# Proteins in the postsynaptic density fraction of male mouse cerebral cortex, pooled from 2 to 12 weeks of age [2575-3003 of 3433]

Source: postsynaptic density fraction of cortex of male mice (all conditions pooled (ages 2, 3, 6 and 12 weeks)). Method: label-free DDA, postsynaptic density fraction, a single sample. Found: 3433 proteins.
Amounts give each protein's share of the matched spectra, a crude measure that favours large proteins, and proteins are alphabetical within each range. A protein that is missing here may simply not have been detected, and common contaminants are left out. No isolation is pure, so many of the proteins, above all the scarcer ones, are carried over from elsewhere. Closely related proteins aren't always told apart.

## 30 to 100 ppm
• 1039748586 (alpha-globin transcription factor CP2 isoform X1)
• 1039753037 (protein ABHD16A isoform X1)
• 1039764113 (tumor protein D52 isoform X4)
• 1039774148 (voltage-dependent L-type calcium channel subunit alpha-1C isoform X2)
• 1039797445 (connector enhancer of kinase suppressor of ras 2 isoform X2)
• 106507168 (ras-related protein Rab-12)
• 108773813 (nuclear pore complex protein Nup85)
• 10946604 (protein transport protein Sec61 subunit alpha isoform 2)
• 109809743 (golgin subfamily A member 7)
• 111378377 (melanoma-associated antigen E1)
• 11140825 (trafficking protein particle complex subunit 4)
• 114158695 (cytosolic carboxypeptidase 1 isoform 1)
• 117616146 (Jik [synthetic construct])
• 118344452 (signal recognition particle subunit SRP72)
• 119352439 (tctex-1)
• 1199931 (pre-acrosome localization protein)
• 12004970 (Nedd4 WW domain-binding protein 2)
• 124107594 (3-phosphoinositide-dependent protein kinase 1 isoform A)
• 124430707 (paralemmin-3)
• 124486716 (PDZ domain-containing protein 2)
• 124487075 (39S ribosomal protein L44, mitochondrial precursor)
• 1256410 (11-zinc-finger transcription factor)
• 12833653 (unnamed protein product)
• 12836310 (unnamed protein product)
• 12837572 (unnamed protein product)
• 12845789 (unnamed protein product)
• 12849244 (unnamed protein product)
• 12849530 (unnamed protein product)
• 12850013 (unnamed protein product)
• 12850717 (unnamed protein product)
• 12852262 (unnamed protein product)
• 12852305 (unnamed protein product)
• 12857778 (unnamed protein product)
• 12859600 (unnamed protein product)
• 131888394 (RAS guanyl-releasing protein 2)
• 13384710 (H/ACA ribonucleoprotein complex subunit 1)
• 13384894 (28S ribosomal protein S14, mitochondrial)
• 13385320 (vacuolar protein sorting-associated protein 28 homolog isoform 1)
• 13386120 (H/ACA ribonucleoprotein complex subunit 2)
• 134053873 (SCAN domain containing 3)
• 145279206 (phosphatidylinositol 4-phosphate 3-kinase C2 domain-containing subunit alpha)
• 146229342 (myosin regulatory light chain 10 isoform 1)
• 147906108 (NADH dehydrogenase (ubiquinone) complex I, assembly factor 6 precursor)
• 148664808 (TNF receptor-associated protein 1, partial)
• 148665718 (activated leukocyte cell adhesion molecule)
• 148667067 (mCG132973, isoform CRA_a, partial)
• 148669009 (chloride channel 4-2, isoform CRA_b, partial)
• 148673379 (ankyrin repeat domain 17, isoform CRA_c, partial)
• 148675342
• 148675499 (regulator of G-protein signaling 19, isoform CRA_f)
• 148675886 (centrosomal protein 68, isoform CRA_b, partial)
• 148676126 (calcium channel, voltage-dependent, beta 2 subunit, isoform CRA_g, partial)
• 148676336 (potassium channel, subfamily T, member 1)
• 148676517 (RIKEN cDNA 5730472N09, isoform CRA_c, partial)
• 148676648 (Ral GEF with PH domain and SH3 binding motif 1, isoform CRA_c, partial)
• 148677354 (CCR4-NOT transcription complex, subunit 10, isoform CRA_b, partial)
• 148679359 (par-6 (partitioning defective 6,) homolog alpha (C. elegans), isoform CRA_c, partial)
• 148679537 (alanyl-tRNA synthetase, isoform CRA_a, partial)
• 148681085 (potassium channel tetramerisation domain containing 3, isoform CRA_b, partial)
• 148681779 (mesoderm specific transcript, isoform CRA_b)
• 148682412 (junctophilin 1, partial)
• 148684830 (amyloid beta (A4) precursor protein-binding, family B, member 1, isoform CRA_c, partial)
• 148686794 (vaccinia related kinase 1, isoform CRA_b, partial)
• 148690084 (RIKEN cDNA 9430010O03, isoform CRA_d)
• 148690106 (mCG17323, partial)
• 148690802 (vaccinia related kinase 3, isoform CRA_a, partial)
• 148692474 (TANK-binding kinase 1, isoform CRA_b, partial)
• 148693689 (sodium channel, voltage-gated, type II, beta)
• 148693971 (c-src tyrosine kinase, isoform CRA_a, partial)
• 148694630 (mCG10155, isoform CRA_d, partial)
• 148695611 (zinc finger protein 289, isoform CRA_b)
• 148696058 (mCG11986, isoform CRA_e, partial)
• 148697712 (eukaryotic translation initiation factor 3, subunit 7 (zeta), isoform CRA_c, partial)
• 148698222 (taxilin alpha, isoform CRA_c, partial)
• 148700234 (sparc/osteonectin, cwcv and kazal-like domains proteoglycan 2)
• 148701560 (annexin A6, isoform CRA_b, partial)
• 148701955 (coiled-coil domain containing 22, isoform CRA_b, partial)
• 148703835
• 148704398 (protein arginine N-methyltransferase 5, isoform CRA_c)
• 148705433 (mitochondrial ribosomal protein L33, isoform CRA_b, partial)
• 148705834 (transmembrane protein 33, isoform CRA_e, partial)
• 148708948 (PRP4 pre-mRNA processing factor 4 homolog B (yeast), isoform CRA_a, partial)
• 148709153 (src homology 2 domain-containing transforming protein C3)
• 148710204 (solute carrier family 9 (sodium/hydrogen exchanger), isoform 6, isoform CRA_b, partial)
• 149243468 (Chain A, Crystal Structure Of Bet3 Homolog (13277653) From Mus Musculus At 2.04 A Resolution)
• 15042971 (hyaluronan and proteoglycan link protein 2 precursor)
• 157426849 (protocadherin-19 isoform a precursor)
• 158508485 (carboxyl-terminal PDZ ligand of neuronal nitric oxide synthase protein isoform 1)
• 162329549 (protein SCO2 homolog, mitochondrial)
• 16307127 (1-acylglycerol-3-phosphate O-acyltransferase 1 (lysophosphatidic acid acyltransferase, alpha))
• 165972321 (LEM domain-containing protein 2)
• 16716449 (39S ribosomal protein L34, mitochondrial)
• 187954745 (AP2 associated kinase 1)
• 190194418 (desmoplakin)
• 19353472 (Jtv1-pending protein)
• 194328715 (BUB3-interacting and GLEBS motif-containing protein ZNF207 isoform 1)
• 20988388 (Mtvr2 protein)
• 21312268 (type 2 phosphatidylinositol 4,5-bisphosphate 4-phosphatase)
• 21312460 (uncharacterized protein C10orf35 homolog)
• 21312546 (protein FAM162A)
• 21312784 (peptidyl-prolyl cis-trans isomerase-like 1)
• 21426823 (histone H1.1)
• 21624617 (NADH dehydrogenase [ubiquinone] 1 alpha subcomplex assembly factor 4)
• 21703344 (GTP-binding protein SAR1a)
• 21704042 (cleavage stimulation factor subunit 3 isoform 1)
• 21704124 (RNA-binding protein 10 isoform 1)
• 22122591 (UBX domain-containing protein 1)
• 22267973 (F-box protein 45)
• 226246654 (protein dpy-30 homolog)
• 226958643 (pyruvate dehydrogenase kinase, isoenzyme 2)
• 227293 (cathepsin B)
• 22779924 (splicing factor 45)
• 227908803 (nodal modulator 1 precursor)
• 239052674 (major vault protein)
• 23956078 (ATP-binding cassette sub-family F member 2 isoform 1)
• 23956166 (luc7-like protein 3)
• 242397481 (leucine rich adaptor protein 1)
• 24418913 (enhancer of mRNA-decapping protein 3)
• 244791232 (MICOS complex subunit Mic10)
• 254028206 (C-Maf-inducing protein isoform 1)
• 256017197 (RNA-binding protein Nova-1)
• 256220343 (dehydrogenase/reductase SDR family member 4 isoform 1)
• 26006861 (pyridoxal kinase)
• 262331515 (high mobility group protein HMG-I/HMG-Y isoform e)
• 26328395 (unnamed protein product)
• 26337783 (unnamed protein product)
• 26338349 (unnamed protein product)
• 26346320 (unnamed protein product)
• 26349771 (unnamed protein product)
• 26353692 (unnamed protein product)
• 26370911 (unnamed protein product)
• 27734156 (DCN1-like protein 3)
• 28972273 (mKIAA0554 protein)
• 290756158 (beta-globin)
• 29144934 (Cnot2 protein, partial)
• 29789080 (coatomer subunit beta')
• 29789351 (nuclear pore complex protein Nup107)
• 30424726 (ras-related protein Rab-39B)
• 31418693 (Erf protein, partial)
• 31542421 (crk-like protein isoform 1)
• 31981560 (stromal membrane-associated protein 2)
• 33112062 (cadherin 7 precursor)
• 33468857 (histidine triad nucleotide-binding protein 1)
• 33859640 (transaldolase)
• 33859823 (regulating synaptic membrane exocytosis protein 3)
• 34328108 (collagen alpha-1(I) chain preproprotein)
• 34785384 (Ogdh protein)
• 359465596 (calcium-transporting ATPase type 2C member 1 isoform 1)
• 359465599 (acidic fibroblast growth factor intracellular-binding protein isoform 1)
• 37359832 (mKIAA0193 protein)
• 37360366 (mKIAA1406 protein)
• 37360372 (mKIAA1418 protein)
• 37360572 (mKIAA1841 protein)
• 39930589 (RUN domain-containing protein 3B)
• 409264681 (sortilin isoform 1 precursor)
• 41281697 (coronin-6 isoform A)
• 451805038 (vacuolar protein sorting-associated protein 13D isoform 1)
• 46402197 (arf-GAP with coiled-coil, ANK repeat and PH domain-containing protein 3)
• 50229 (C1q C chain)
• 50510989 (mKIAA1560 protein)
• 50510999 (mKIAA1583 protein)
• 51267 (unnamed protein product)
• 51921297 (rRNA/tRNA 2'-O-methyltransferase fibrillarin-like protein 1)
• 529280791 (Chain A, Murine Epidermal Fatty Acid-binding Protein (fabp5) In Complex With The Endocannabinoid Anandamide)
• 548960457 (la-related protein 4 isoform 5)
• 568912732 (rap guanine nucleotide exchange factor 1 isoform X1)
• 568914997 (solute carrier family 12 member 6 isoform X1)
• 568920223 (protein LSM14 homolog B isoform X1)
• 568920357 (proteasomal ubiquitin receptor ADRM1 isoform X1)
• 568926925 (FK506-binding protein 15 isoform X1)
• 568931363 (pleckstrin homology domain-containing family G member 5 isoform X1)
• 568932979 (5'-AMP-activated protein kinase subunit gamma-2 isoform X1)
• 568939848 (PHD finger protein 14 isoform X1)
• 568942845 (ras-GEF domain-containing family member 1A isoform X1)
• 568944290 (C2 domain-containing protein 5 isoform X1)
• 568953283 (unconventional myosin-XVI isoform X1)
• 568953324 (gamma-tubulin complex component 3 isoform X1)
• 568959967 (kin of IRRE-like protein 3 isoform X1)
• 568965505 (A-kinase anchor protein 7 isoform X2)
• 568969995 (protein NipSnap homolog 1 isoform X1)
• 568976269 (RNA-binding protein Musashi homolog 2 isoform X2)
• 568979554 (A-kinase anchor protein 6 isoform X1)
• 568980259 (RNA-binding protein 25 isoform X1)
• 568986342 (serine/threonine-protein phosphatase 6 regulatory ankyrin repeat subunit A isoform X1)
• 568987316 (type 1 phosphatidylinositol 4,5-bisphosphate 4-phosphatase isoform X1)
• 568987548 (ERC protein 2 isoform X21)
• 568988757 (importin-5 isoform X1)
• 568992042 (nuclear receptor-binding protein 2 isoform X1)
• 568992407 (voltage-dependent T-type calcium channel subunit alpha-1I isoform X1)
• 568995267 (zinc finger protein 148 isoform X1)
• 569000098 (disks large-associated protein 1 isoform X12)
• 569007773 (E3 ubiquitin-protein ligase MARCH5 isoform X1)
• 569009115 (dedicator of cytokinesis protein 11 isoform X1)
• 569012064 (FERM and PDZ domain-containing protein 4 isoform X1)
• 60359932 (mKIAA1157 protein)
• 60359978 (mKIAA4058 protein)
• 60360518 (mKIAA4086 protein)
• 60360532 (mKIAA4128 protein)
• 62526126 (exocyst complex component 6)
• 66392160 (vacuolar protein sorting-associated protein 13A)
• 6678449 (thiosulfate sulfurtransferase)
• 6679245 (retinal rod rhodopsin-sensitive cGMP 3',5'-cyclic phosphodiesterase subunit delta)
• 66792804 (alpha-1B adrenergic receptor)
• 6679803 (peptidyl-prolyl cis-trans isomerase FKBP1A isoform 1)
• 6680690 (thioredoxin-dependent peroxide reductase, mitochondrial precursor)
• 6681137 (acyl-CoA-binding protein isoform 2)
• 6753036 (aldehyde dehydrogenase, mitochondrial isoform 1 precursor)
• 6753622 (peroxisomal 2,4-dienoyl-CoA reductase)
• 6754086 (glutathione S-transferase Mu 5)
• 6755228 (tyrosine-protein phosphatase non-receptor type 11 isoform a)
• 71162370 (Serine/arginine-rich splicing factor 7)
• 74150930 (unnamed protein product)
• 74190898 (unnamed protein product)
• 74191897 (unnamed protein product)
• 74227591 (unnamed protein product)
• 755491662 (RB1-inducible coiled-coil protein 1 isoform X1)
• 755528856 (protocadherin Fat 3 isoform X1)
• 755537437 (hepatocyte growth factor-regulated tyrosine kinase substrate isoform X1)
• 755545320 (myocyte-specific enhancer factor 2C isoform X8)
• 755566491 (leucine-rich repeat and calponin homology domain-containing protein 2 isoform X1)
• 77046155 (Phyhip protein, partial)
• 7949027 (dnaJ homolog subfamily C member 5)
• 82524278 (protein KIBRA)
• 887222486 (protein Mpv17 isoform 3)
• 94681061 (5'-AMP-activated protein kinase catalytic subunit alpha-1)
• 9506945 (polyadenylate-binding protein 2)
• 95113671 (mitochondrial-processing peptidase subunit beta precursor)
• 952977828 (fibrinogen gamma chain isoform 2 precursor)

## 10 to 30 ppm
• 1039748071 (regulating synaptic membrane exocytosis protein 2 isoform X36)
• 1039778844 (mitogen-activated protein kinase kinase kinase 10 isoform X1)
• 1041215413 (melanoma inhibitory activity protein 2 isoform 1 precursor)
• 109731570 (Slitrk2 protein)
• 110625933 (tetratricopeptide repeat protein 9B)
• 112821631
• 113680352 (carbonyl reductase)
• 11528496 (fructosamine-3-kinase isoform a)
• 11612503 (modulator of apoptosis 1)
• 118150631 (coiled-coil domain-containing protein 28A)
• 11994957
• 12025542
• 122114537 (vacuolar protein sorting-associated protein 13C)
• 124249066 (putative RNA-binding protein 15)
• 124297897 (RIKEN cDNA 1810074P20 gene)
• 12746442 (selenocysteine-specific elongation factor)
• 12836661 (unnamed protein product)
• 12852375 (unnamed protein product)
• 12856966 (unnamed protein product)
• 13277354 (UBX domain-containing protein 6)
• 13277723 (Sparcl1 protein)
• 13384682 (39S ribosomal protein L54, mitochondrial precursor)
• 13385042 (protein FAM136A)
• 13385134 (signal peptidase complex subunit 2)
• 13431714 (A-kinase anchor protein 8-like)
• 13507648 (mesoderm development candidate 1)
• 1353272
• 13620887 (mitochondrial ribosomal protein S6)
• 13879266 (WW domain binding protein 11)
• 139948914 (probable proline--tRNA ligase, mitochondrial isoform 2)
• 14276152
• 14318719 (FERM, RhoGEF and pleckstrin domain protein 2)
• 144922627 (nuclear cap-binding protein subunit 1)
• 148667825
• 148667980 (aspartyl aminopeptidase, isoform CRA_b, partial)
• 148669291 (cDNA sequence BC034204, isoform CRA_a, partial)
• 148670856 (aldehyde dehydrogenase family 6, subfamily A1, isoform CRA_a, partial)
• 148670919 (transmembrane emp24-like trafficking protein 10 (yeast), partial)
• 148671090 (LSM14 homolog A (SCD6, S. cerevisiae), isoform CRA_b, partial)
• 148671643
• 148672870 (mCG115207, partial)
• 148674178 (gamma-glutamyltransferase-like 3, isoform CRA_a, partial)
• 148674298 (catenin, beta like 1)
• 148675412 (YTH domain family 1, isoform CRA_a)
• 148675721 (mitochondrial ribosomal protein L55, isoform CRA_a)
• 148679516 (Vac14 homolog (S. cerevisiae), isoform CRA_b, partial)
• 148680322 (ankyrin 2, brain, isoform CRA_b)
• 148680967 (Tnf receptor associated factor 4, isoform CRA_b, partial)
• 148681559 (Eph receptor B6, isoform CRA_a, partial)
• 148682476 (protein tyrosine phosphatase 4a1, isoform CRA_b, partial)
• 148682490 (RAB23, member RAS oncogene family, isoform CRA_b, partial)
• 148682990
• 148683864 (tripartite motif protein 37)
• 148684014 (mCG13650, isoform CRA_a)
• 148684512 (mCG2852, isoform CRA_b)
• 148687670 (density-regulated protein, isoform CRA_b)
• 148689814 (TRH-degrading enzyme, isoform CRA_b)
• 148691604 (mitochondrial ribosomal protein S10, isoform CRA_a)
• 148693260 (RIKEN cDNA 1810026J23)
• 148694050 (leucine rich repeat containing 49, isoform CRA_a, partial)
• 148694814 (mCG15924, isoform CRA_i, partial)
• 148696242 (fumarylacetoacetate hydrolase domain containing 2A, isoform CRA_a, partial)
• 148696327 (protein tyrosine phosphatase, receptor type, A, isoform CRA_c, partial)
• 148696909 (LSM4 homolog, U6 small nuclear RNA associated (S. cerevisiae), isoform CRA_a, partial)
• 148698122 (solute carrier family 9 (sodium/hydrogen exchanger), member 1, isoform CRA_a, partial)
• 148700191 (pyrophosphatase (inorganic) 1, partial)
• 148702819 (prolyl 4-hydroxylase, beta polypeptide, isoform CRA_b, partial)
• 148703743 (mCG7547, isoform CRA_c)
• 148703796 (tudor domain containing 3, partial)
• 148704677 (mCG7611, isoform CRA_a, partial)
• 148710156 (coiled-coil domain containing 9)
• 148747410 (coatomer subunit delta)
• 156231075 (brefeldin A-inhibited guanine nucleotide-exchange protein 1)
• 1565191 (Doc2beta)
• 15743556 (sprouty-related, EVH1 domain-containing protein 2)
• 157909799 (histone-binding protein RBBP7)
• 161760634 (tyrosine-protein kinase Lyn isoform B)
• 162135971 (coiled-coil domain-containing protein 6)
• 162417988 (prosaposin receptor GPR37L1 precursor)
• 163644329 (apolipoprotein E precursor)
• 163954931 (zinc finger RNA-binding protein 2)
• 1816442 (GDNF receptor alpha)
• 187956399 (Golgb1 protein)
• 192941 (delta-transcription factor)
• 20071098 (BCL2-like 13 (apoptosis facilitator))
• 20810389 (Coiled coil domain containing 28B)
• 21312236 (heat shock 70 kDa protein 12B)
• 21312948 (39S ribosomal protein L32, mitochondrial)
• 219519411 (Cox18 protein)
• 22122481 (cerebral cavernous malformations protein 2 homolog isoform 1)
• 22122569 (dimethyladenosine transferase 1, mitochondrial)
• 227499238 (hydroxyacylglutathione hydrolase, mitochondrial isoform 1 precursor)
• 23274067 (Plekha5 protein)
• 23680960 (complement C1q-like protein 3 precursor)
• 237649083 (pumilio homolog 2 isoform 2)
• 254553514 (TBC domain-containing protein kinase-like protein)
• 254939518 (prolyl endopeptidase-like isoform a)
• 255003810 (rab3 GTPase-activating protein non-catalytic subunit)
• 255918231 (dual specificity mitogen-activated protein kinase kinase 7 isoform 3)
• 256985136 (E3 ubiquitin-protein ligase PDZRN3)
• 257467641 (protein SOGA1)
• 262050556 (FUN14 domain-containing protein 2)
• 262050625 (translocon-associated protein subunit delta isoform 1 precursor)
• 27229002 (WD repeat domain phosphoinositide-interacting protein 3)
• 27754130 (prostamide/prostaglandin F synthase)
• 288541376 (DIS3-like exonuclease 2 isoform 1)
• 28893201 (T-complex protein 11-like protein 1)
• 28972684 (mKIAA1246 protein)
• 29165811 (Glia maturation factor, beta)
• 29244192 (volume-regulated anion channel subunit LRRC8A)
• 29244450 (protein C3orf33 homolog)
• 31541888 (NF-kappa-B inhibitor-interacting Ras-like protein 1 isoform 1)
• 32402116 (choline transporter-like protein variant b)
• 33469043 (nicalin precursor)
• 34147169 (zinc finger protein 598)
• 34784196 (Anks1 protein)
• 37359810 (mKIAA0169 protein)
• 37360552 (mKIAA1802 protein)
• 38348460 (protein THEM6 precursor)
• 38348478 (coiled-coil domain-containing protein 85B isoform 1)
• 39104555 (mKIAA0641 protein)
• 406719571 (vinexin isoform b)
• 46402175 (lysophospholipid acyltransferase LPCAT4)
• 47606060 (Ragulator complex protein LAMTOR5)
• 49022699 (mKIAA0363 protein)
• 50510417 (mKIAA0217 protein)
• 50510703 (mKIAA0911 protein)
• 50510901 (mKIAA1363 protein)
• 50511067 (mKIAA1715 protein)
• 52878 (formin)
• 537607
• 568905674 (collagen alpha-1(XIX) chain isoform X1)
• 568914370 (multivesicular body subunit 12B isoform X1)
• 568920862 (YTH domain-containing family protein 3 isoform X1)
• 568928579 (nuclear factor 1 A-type isoform X2)
• 568933659 (stromal interaction molecule 2 isoform X1)
• 568936154 (protein transport protein Sec31A isoform X1)
• 568940298 (RAF proto-oncogene serine/threonine-protein kinase isoform X1)
• 568946527 (charged multivesicular body protein 2a isoform X1)
• 568949368 (AMP deaminase 3 isoform X3)
• 568953373 (neuropathy target esterase isoform X1)
• 568956402 (piggyBac transposable element-derived protein 5 isoform X1)
• 568958538 (contactin-5 isoform X1)
• 568961347 (probable E3 ubiquitin-protein ligase HERC1 isoform X1)
• 568965135 (receptor-type tyrosine-protein phosphatase kappa isoform X1)
• 568965341 (utrophin isoform X1)
• 568966130 (voltage-dependent calcium channel beta subunit-associated regulatory protein isoform X2)
• 568967345 (rab-3A-interacting protein isoform X1)
• 568968173 (disco-interacting protein 2 homolog A isoform X1)
• 568968396 (dual specificity tyrosine-phosphorylation-regulated kinase 2 isoform X1)
• 568971175 (acid-sensing ion channel 2 isoform X1)
• 568992467 (protein kinase C and casein kinase substrate in neurons protein 2 isoform X1)
• 568993681 (RNA binding protein fox-1 homolog 2 isoform X1)
• 568994534 (CREB-binding protein isoform X1)
• 568998717 (baculoviral IAP repeat-containing protein 6 isoform X1)
• 568999565 (DNA-binding protein SATB1 isoform X1)
• 569000747 (regulator of microtubule dynamics protein 2 isoform X1)
• 569002122 (echinoderm microtubule-associated protein-like 4 isoform X1)
• 569002888 (pro-neuregulin-2, membrane-bound isoform isoform X1)
• 569003409 (unconventional myosin-Vb isoform X1)
• 569007610 (VPS10 domain-containing receptor SorCS1 isoform X4)
• 569009091 (regulator of nonsense transcripts 3B isoform X1)
• 569009312 (THO complex subunit 2 isoform X1)
• 569009735 (host cell factor 1 isoform X1)
• 569011258 (dystrophin-related protein 2 isoform X2)
• 575771860 (suppressor of tumorigenicity 7 protein isoform 3)
• 582045024 (Chain A, Crystal Structure Of The Apo Form Of Mouse Mu-crystallin.)
• 594140560 (filamin-B isoform a)
• 594190944 (ATP synthase subunit s-like protein isoform 1)
• 60359906 (mFLJ00383 protein)
• 60359940 (mKIAA1342 protein)
• 60360498 (mKIAA4062 protein)
• 60360644 (mKIAA4247 protein)
• 62471436 (Anp32b protein)
• 6671557 (AP-1 complex subunit mu-1)
• 6677873 (stathmin-3)
• 6679142 (neuron-specific protein family member 2)
• 6679227 (Purkinje cell protein 4)
• 6679243 (calcium/calmodulin-dependent 3',5'-cyclic nucleotide phosphodiesterase 1B isoform 1)
• 6680019 (glutamate--cysteine ligase regulatory subunit)
• 6680744 (sodium/potassium-transporting ATPase subunit beta-3)
• 6753488 (COP9 signalosome complex subunit 3)
• 6754724 (26S proteasome non-ATPase regulatory subunit 7)
• 68510034 (coxsackievirus and adenovirus receptor homolog isoform a precursor)
• 71534081 (Kcnj10 protein, partial)
• 74147820 (unnamed protein product)
• 74184979 (unnamed protein product)
• 74200133 (unnamed protein product)
• 74201485 (unnamed protein product)
• 74201606 (unnamed protein product)
• 74228729 (unnamed protein product)
• 755492562 (protein unc-80 homolog isoform X1)
• 755510889 (SRSF protein kinase 2 isoform X2)
• 755537403 (huntingtin-associated protein 1 isoform X1)
• 755562781 (peptidyl-prolyl cis-trans isomerase FKBP2 isoform X1)
• 83716017 (transmembrane protein 237 isoform 1)
• 8394493 (tubulin alpha-8 chain)
• 84490401 (ralBP1-associated Eps domain-containing protein 2 isoform 1)
• 899138174 (cell adhesion molecule 1 isoform e precursor)
• 9506455 (voltage-dependent calcium channel gamma-4 subunit)
• 9790259 (programmed cell death protein 5)